trx-4 Thioredoxin, Caenorhabditis elegans [Q9TXY8]

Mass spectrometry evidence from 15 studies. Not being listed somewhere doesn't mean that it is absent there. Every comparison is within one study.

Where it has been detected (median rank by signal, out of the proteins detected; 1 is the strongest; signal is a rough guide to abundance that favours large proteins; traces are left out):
whole body | no. 1200 of 5100 (5 studies, 890 to 3500)
whole organism | no. 1700 of 4500 (3 studies, 750 to 2200)
dauer larva | no. 1600 of 3100 (1 study)
larva | no. 2200 of 3300 (1 study)
young adult | no. 2700 of 5200 (2 studies, 2200 to 3300)
whole animal | no. 2800 of 5200 (2 studies, 2700 to 2900)

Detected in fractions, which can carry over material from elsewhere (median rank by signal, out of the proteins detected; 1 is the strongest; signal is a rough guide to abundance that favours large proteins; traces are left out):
whole-animal lysate, soluble fraction | no. 850 of 4000 (1 study)

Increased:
single whole adult Caenorhabditis elegans worms | adult day 10 vs adult day 1 | 2.4-fold (n=10)
single whole adult Caenorhabditis elegans worms | adult day 5 vs adult day 1 | 2.1-fold (n=11)
whole adult C. elegans worms | day 5 vs day 1 of adulthood, wild type | 2.4-fold (n=4)
whole adult C. elegans worms | daf-2(e1370) vs wild type, both at day 15 of adulthood | 1.9-fold (n=4)